# Caenorhabditis elegans frg-1 Protein FRG1 homolog [O18282]

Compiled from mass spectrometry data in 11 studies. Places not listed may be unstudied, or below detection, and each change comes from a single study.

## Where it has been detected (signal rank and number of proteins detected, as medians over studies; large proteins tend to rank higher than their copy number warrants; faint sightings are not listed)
whole body; #3100 of 5200 (3 studies, 2700 to 4100)
whole organism; #3100 of 5100 (3 studies, 2000 to 3300)
young adult; #3300 of 5400 (1 study)
whole animal; #3400 of 5200 (2 studies, 3000 to 3800)
L4 larva; #4000 of 6000 (1 study)

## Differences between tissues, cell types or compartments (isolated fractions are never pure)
gonad vs intestine, tissue pooled from five worms, in Caenorhabditis elegans: quantified only in gonad, 5 worms (n=4)